5,6-Dihydrouracil

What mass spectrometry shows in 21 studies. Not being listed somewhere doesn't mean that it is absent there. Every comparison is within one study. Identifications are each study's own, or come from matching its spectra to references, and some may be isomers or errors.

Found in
blood plasma (Mus musculus) — 3 studies
blood serum (Mus musculus) — 3 studies
brain (Mus musculus) — 2 studies
heart (Mus musculus) — 2 studies
kidney (Mus musculus) — 2 studies
liver (Mus musculus) — 2 studies
bone marrow-derived macrophages (Mus musculus) — 2 studies
blood plasma (Bos taurus) — 1 study
uterine fluid (Bos taurus) — 1 study
platelets (Homo sapiens) — 1 study
OVCAR-8 cells (Homo sapiens) — 1 study
NCI/ADR-RES cells (Homo sapiens) — 1 study
MCF7 cells (Homo sapiens) — 1 study
cerebrospinal fluid (Homo sapiens) — 1 study
blood serum (Homo sapiens) — 1 study
blood (Homo sapiens) — 1 study
blood plasma (Mus musculus with Plasmodium chabaudi) — 1 study
red blood cells (Mus musculus) — 1 study
feces (Mus musculus) — 1 study
skeletal muscle (tibialis anterior) (Mus musculus) — 1 study
skeletal muscle (upper arm) (Mus musculus) — 1 study
hippocampus (Mus musculus) — 1 study
colon mucosa (Mus musculus) — 1 study
spleen (Mus musculus) — 1 study
bone marrow-derived macrophages (Mus musculus with Escherichia coli) — 1 study
feces (microbial community with Mus musculus) — 1 study

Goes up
Plasmodium chabaudi infection vs uninfected [plasma of female NZO/HILtJ mice]: 1.8× (n=10)
iron dextran infusion vs saline infusion [feces of mice]: 2.5× (n=27)
Berkeley sickle cell disease model vs wild type [spleen of aged C57BL/6 mice]: 1.5× (n=8)

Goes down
iron dextran infusion vs saline infusion, without irradiation [liver of adult mice]: 2.6× (n=4)
4 °C with agitation vs 22 °C with agitation, day 7 of storage [donated human platelet concentrates in plasma]: 2.4× (n=8)
4 °C with agitation vs 22 °C with agitation, day 14 of storage [donated human platelet concentrates in plasma]: 2.7× (n=8)
4 °C without agitation vs 22 °C with agitation, day 7 of storage [donated human platelet concentrates in plasma]: 2.6× (n=8)
4 °C without agitation vs 22 °C with agitation, day 14 of storage [donated human platelet concentrates in plasma]: 2.5× (n=8)
8 Gy irradiation vs not irradiated, after saline infusion [red blood cells of mice]: 1.9× (n=4)